# Caenorhabditis elegans coq-4 – Ubiquinone biosynthesis protein coq-4, mitochondrial [P91428]

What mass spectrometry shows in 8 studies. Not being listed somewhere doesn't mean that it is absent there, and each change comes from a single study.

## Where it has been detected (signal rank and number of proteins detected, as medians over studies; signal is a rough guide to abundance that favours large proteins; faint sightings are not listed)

• young adult	no. 1700 of 5200 (2 studies, 1500 to 1900)
• whole body	no. 3000 of 5300 (3 studies, 2900 to 3400)
• whole animal	no. 2800 of 4300 (1 study)
• L4 larva	no. 3500 of 6000 (1 study)

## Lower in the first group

• insoluble protein aggregates from Caenorhabditis elegans | day 6 vs day 0, wild type | quantified only in wt D0 (n=3)

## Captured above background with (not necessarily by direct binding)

• streptavidin pull-downs from young adult Caenorhabditis elegans with transgenes expressed in body wall muscle | UNC-45-miniTurbo proximity labelling vs muscle cytosolic TurboID | quantified only in UNC-45 miniTurbo (n=5)